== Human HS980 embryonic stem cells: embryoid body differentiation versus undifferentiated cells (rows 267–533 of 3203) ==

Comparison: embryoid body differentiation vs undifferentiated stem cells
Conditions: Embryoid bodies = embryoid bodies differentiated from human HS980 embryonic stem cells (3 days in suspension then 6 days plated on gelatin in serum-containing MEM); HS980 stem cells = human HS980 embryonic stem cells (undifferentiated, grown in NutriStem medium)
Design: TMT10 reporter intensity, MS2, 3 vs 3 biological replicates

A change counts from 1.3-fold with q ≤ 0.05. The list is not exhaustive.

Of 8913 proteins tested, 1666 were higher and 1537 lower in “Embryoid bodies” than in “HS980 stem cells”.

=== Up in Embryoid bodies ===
KRT18: 3x, 3/3 agree
FN1: 3x, 3/3 agree
F10: 3x, 3/3 agree
SERPINB9: 3x, 3/3 agree
SLC7A2: 3x, 3/3 agree
IFRD1: 3x, 3/3 agree
COL4A5: 3x, 3/3 agree
SLC2A3/SLC2A14: 2.9x, 3/3 agree
AMER2: 2.9x, 3/3 agree
BEND5: 2.9x, 3/3 agree
CAB39L: 2.9x, 3/3 agree
ATP2B1: 2.9x, 3/3 agree
CAPN2: 2.9x, 3/3 agree
CPE: 2.9x, 3/3 agree
ANKRD63: 2.9x, 3/3 agree
GRHL1: 2.9x, 3/3 agree
PDCD4: 2.9x, 3/3 agree
NEDD9: 2.9x, 3/3 agree
SDC3: 2.9x, 3/3 agree
MANBA: 2.9x, 3/3 agree
ATP6V1B1: 2.8x, 3/3 agree
FOSL2: 2.8x, 3/3 agree
PTGES: 2.8x, 3/3 agree
GALT: 2.8x, 3/3 agree
PALLD: 2.8x, 3/3 agree
PTK2B: 2.8x, 3/3 agree
GM2A: 2.8x, 3/3 agree
MYL4: 2.8x, 3/3 agree
HNMT: 2.8x, 3/3 agree
SEPTIN5: 2.8x, 3/3 agree
TPP1: 2.8x, 3/3 agree
TGFBI: 2.8x, 3/3 agree
VGLL1: 2.8x, 3/3 agree
CLCN5: 2.8x, 3/3 agree
KIF16B: 2.8x, 3/3 agree
MEIS1: 2.8x, 3/3 agree
PLXNA2: 2.8x, 3/3 agree
AMOT: 2.8x, 3/3 agree
ABHD6: 2.8x, 3/3 agree
NHERF1: 2.8x, 3/3 agree
ZNF503: 2.8x, 3/3 agree
DOCK9: 2.8x, 3/3 agree
RAB31: 2.8x, 3/3 agree
CTHRC1: 2.7x, 3/3 agree
GREB1L: 2.7x, 3/3 agree
DOCK9: 2.7x, 3/3 agree
LRATD2: 2.7x, 3/3 agree
CRIP1: 2.7x, 3/3 agree
COBLL1: 2.7x, 3/3 agree
OAS3: 2.7x, 3/3 agree
ANGPTL3: 2.7x, 3/3 agree
CDON: 2.7x, 3/3 agree
ANXA1: 2.7x, 3/3 agree
GSTO1: 2.7x, 3/3 agree
EFNB1: 2.7x, 3/3 agree
OPHN1: 2.7x, 3/3 agree
RCSD1: 2.7x, 3/3 agree
GSTK1: 2.7x, 3/3 agree
RNASE4: 2.7x, 3/3 agree
EFNB2: 2.7x, 3/3 agree
FSTL1: 2.7x, 3/3 agree
PKP3: 2.7x, 3/3 agree
SLC7A4: 2.6x, 3/3 agree
GRHL2: 2.6x, 3/3 agree
MAGI3: 2.6x, 3/3 agree
PHLDB3: 2.6x, 3/3 agree
FAM110A: 2.6x, 3/3 agree
RIT1: 2.6x, 3/3 agree
ALAD: 2.6x, 3/3 agree
ATP2B4: 2.6x, 3/3 agree
GAS7: 2.6x, 3/3 agree
SOD3: 2.6x, 3/3 agree
MTUS1: 2.6x, 3/3 agree
TNFAIP3: 2.6x, 3/3 agree
SCARA3: 2.6x, 3/3 agree
DNAJC6: 2.6x, 3/3 agree
CDKN1C: 2.6x, 3/3 agree
ERRFI1: 2.6x, 3/3 agree
RDH10: 2.6x, 3/3 agree
TGM2: 2.6x, 3/3 agree
H1-0: 2.6x, 3/3 agree
ITGB4: 2.6x, 3/3 agree
ACSF2: 2.6x, 3/3 agree
SH3BGRL2: 2.6x, 3/3 agree
PHYHD1: 2.6x, 3/3 agree
GREM2: 2.6x, 3/3 agree
SRGAP3: 2.6x, 3/3 agree
GAB2: 2.6x, 3/3 agree
SESN3: 2.6x, 3/3 agree
SYNE3: 2.6x, 3/3 agree
PAPPA2: 2.6x, 3/3 agree
CDH1: 2.5x, 3/3 agree
TINAGL1: 2.5x, 3/3 agree
KLKB1: 2.5x, 3/3 agree
RGN: 2.5x, 3/3 agree
CRACD: 2.5x, 3/3 agree
TYK2: 2.5x, 3/3 agree
AASDH: 2.5x, 3/3 agree
SH2D4A: 2.5x, 3/3 agree
JUP: 2.5x, 3/3 agree
GLB1: 2.5x, 3/3 agree
TPPP3: 2.5x, 3/3 agree
LIMA1: 2.5x, 3/3 agree
ZNF185: 2.5x, 3/3 agree
RIN3: 2.5x, 3/3 agree
PRSS23: 2.5x, 3/3 agree
CYRIA: 2.5x, 3/3 agree
ZNF703: 2.5x, 3/3 agree
MATN3: 2.5x, 3/3 agree
SLC23A2: 2.5x, 3/3 agree
PLEKHB2: 2.5x, 3/3 agree
NNT: 2.5x, 3/3 agree
H3-7: 2.5x, 3/3 agree
RTN2: 2.5x, 3/3 agree
HID1: 2.4x, 3/3 agree
CST3: 2.4x, 3/3 agree
CNNM4: 2.4x, 3/3 agree
SGPP1: 2.4x, 3/3 agree
SIAE: 2.4x, 3/3 agree
SPHK1: 2.4x, 3/3 agree
MTX3: 2.4x, 3/3 agree
SYNPO: 2.4x, 3/3 agree
RALGAPA1: 2.4x, 3/3 agree
EFCAB7: 2.4x, 3/3 agree
EPS8L2: 2.4x, 3/3 agree
KCTD1: 2.4x, 3/3 agree
MYOF: 2.4x, 3/3 agree
PHC2: 2.4x, 3/3 agree
CSF2RA: 2.4x, 3/3 agree
ELMO1: 2.4x, 3/3 agree
SCD5: 2.4x, 3/3 agree
SHTN1: 2.4x, 3/3 agree
FLRT3: 2.4x, 3/3 agree
PLCB1: 2.4x, 3/3 agree

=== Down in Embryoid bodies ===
SIX5: 2.2x, 3/3 agree
BUB1: 2.2x, 3/3 agree
KNSTRN: 2.2x, 3/3 agree
CBFA2T2: 2.2x, 3/3 agree
CDC20: 2.2x, 3/3 agree
GABRA3: 2.2x, 3/3 agree
PSAT1: 2.2x, 3/3 agree
BUB1B: 2.2x, 3/3 agree
RBPMS2: 2.2x, 3/3 agree
GLUL: 2.2x, 3/3 agree
CLSPN: 2.2x, 3/3 agree
AASS: 2.2x, 3/3 agree
PCSK9: 2.2x, 3/3 agree
LEFTY2: 2.2x, 3/3 agree
C2CD4C: 2.2x, 3/3 agree
GMNN: 2.2x, 3/3 agree
RRM2: 2.2x, 3/3 agree
CDC123: 2.2x, 3/3 agree
CCNB1: 2.2x, 3/3 agree
LAMB2: 2.1x, 3/3 agree
DPYSL4: 2.1x, 3/3 agree
CBX2: 2.1x, 3/3 agree
ARAP3: 2.1x, 3/3 agree
RBM46: 2.1x, 3/3 agree
SOX11: 2.1x, 3/3 agree
MTHFD2: 2.1x, 3/3 agree
WNK3: 2.1x, 3/3 agree
TXLNG: 2.1x, 3/3 agree
LARGE2: 2.1x, 3/3 agree
NUDT11: 2.1x, 3/3 agree
CHEK1: 2.1x, 3/3 agree
BCAT1: 2.1x, 3/3 agree
CCNA2: 2.1x, 3/3 agree
HMMR: 2.1x, 3/3 agree
KIF5C: 2.1x, 3/3 agree
MTERF3: 2.1x, 3/3 agree
RIF1: 2.1x, 3/3 agree
CDCA2: 2.1x, 3/3 agree
CHST4: 2.1x, 3/3 agree
ACSL4: 2.1x, 3/3 agree
CD320: 2.1x, 3/3 agree
BST2: 2.1x, 3/3 agree
DTL: 2.1x, 3/3 agree
SLC29A1: 2.1x, 3/3 agree
MLX: 2.1x, 3/3 agree
DHCR7: 2.1x, 3/3 agree
SALL4: 2.1x, 3/3 agree
PDPN: 2.1x, 3/3 agree
KIF11: 2.1x, 3/3 agree
LTV1: 2.1x, 3/3 agree
BUD23: 2.1x, 3/3 agree
ZNF281: 2.1x, 3/3 agree
CYP4F22: 2.1x, 3/3 agree
CHAC2: 2x, 3/3 agree
SIRT1: 2x, 3/3 agree
SLC25A21: 2x, 3/3 agree
FAM83D: 2x, 3/3 agree
AEN: 2x, 3/3 agree
TNIK: 2x, 3/3 agree
SLC25A29: 2x, 3/3 agree
ADNP2: 2x, 3/3 agree
C4orf50: 2x, 3/3 agree
SLC39A14: 2x, 3/3 agree
HMGCR: 2x, 3/3 agree
SERPINF1: 2x, 3/3 agree
TFB2M: 2x, 3/3 agree
DLGAP5: 2x, 3/3 agree
RSL24D1: 2x, 3/3 agree
SALL3: 2x, 3/3 agree
CENPH: 2x, 3/3 agree
FAM222B: 2x, 3/3 agree
DNA2: 2x, 3/3 agree
IGSF1: 2x, 3/3 agree
RIOK2: 2x, 3/3 agree
MORF4L2: 2x, 3/3 agree
KIF1A: 2x, 3/3 agree
GJA1: 2x, 3/3 agree
NOVA2: 2x, 3/3 agree
FAM111B: 2x, 3/3 agree
ZNF208: 2x, 3/3 agree
FBXL6: 2x, 3/3 agree
ARMCX2: 2x, 3/3 agree
KBTBD8: 2x, 3/3 agree
DHCR24: 2x, 3/3 agree
MRFAP1: 2x, 3/3 agree
NOB1: 2x, 3/3 agree
TCEANC2: 2x, 3/3 agree
LZTS1: 1.9x, 3/3 agree
CCDC86: 1.9x, 3/3 agree
PELI2: 1.9x, 3/3 agree
UNG: 1.9x, 3/3 agree
TERF1: 1.9x, 3/3 agree
JMJD1C: 1.9x, 3/3 agree
DNAJB6: 1.9x, 3/3 agree
STIL: 1.9x, 3/3 agree
SLC1A5: 1.9x, 3/3 agree
DDX21: 1.9x, 3/3 agree
NOS1AP: 1.9x, 3/3 agree
ACACA: 1.9x, 3/3 agree
CHAF1A: 1.9x, 3/3 agree
N4BP3: 1.9x, 3/3 agree
CDCA8: 1.9x, 3/3 agree
KIF15: 1.9x, 3/3 agree
SLC43A3: 1.9x, 3/3 agree
HSD17B4: 1.9x, 3/3 agree
ATP2A1: 1.9x, 3/3 agree
SEMA4B: 1.9x, 3/3 agree
ASNS: 1.9x, 3/3 agree
MORF4L1: 1.9x, 3/3 agree
KIF2C: 1.9x, 3/3 agree
KIF20B: 1.9x, 3/3 agree
CACHD1: 1.9x, 3/3 agree
FZD8: 1.9x, 3/3 agree
TTK: 1.9x, 3/3 agree
ITM2B: 1.9x, 3/3 agree
SKA3: 1.9x, 3/3 agree
ZNHIT3: 1.9x, 3/3 agree
UHRF1: 1.9x, 3/3 agree
TSHZ3: 1.9x, 3/3 agree
KIF18A: 1.9x, 3/3 agree
JADE1: 1.9x, 3/3 agree
BCOR: 1.9x, 3/3 agree
ERBB2: 1.9x, 3/3 agree
NAF1: 1.9x, 3/3 agree
L1RE1: 1.9x, 3/3 agree
DDX11: 1.9x, 3/3 agree
TTC39B: 1.9x, 3/3 agree
FHL1: 1.9x, 3/3 agree
DBF4: 1.9x, 3/3 agree
RASSF3: 1.9x, 3/3 agree
ERCC6L: 1.9x, 3/3 agree
TUBB2A: 1.9x, 3/3 agree
TWNK: 1.9x, 3/3 agree